**MSS11 (Transcription activator MSS11) in Saccharomyces cerevisiae [Q03825]**

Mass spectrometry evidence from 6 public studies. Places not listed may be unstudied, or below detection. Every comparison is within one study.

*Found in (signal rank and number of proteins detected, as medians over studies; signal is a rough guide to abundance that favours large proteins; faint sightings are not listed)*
cultured cells [rank 2100 of 3500 (3 studies, 1800 to 2700)]

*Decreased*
Zeocin vs untreated, in wild-type cells, in chromatin fraction of alpha-factor G1-arrested Saccharomyces cerevisiae cells: 2.1-fold (n=3)

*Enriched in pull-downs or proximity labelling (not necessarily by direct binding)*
Tpk2-TurboID pull-down vs wild type without TurboID, in streptavidin pull-downs from Saccharomyces cerevisiae cells: 5-fold (n=2)

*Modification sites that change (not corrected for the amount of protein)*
S538 phosphorylation (Q03825): nitrogen starvation vs exponential growth, wild type, in Saccharomyces cerevisiae wild-type cells grown in synthetic dextrose complete medium: 4-fold lower (n=6)
T445 phosphorylation (Q03825): nitrogen starvation vs exponential growth, wild type, in Saccharomyces cerevisiae wild-type cells grown in synthetic dextrose complete medium: 1.6-fold lower (n=6)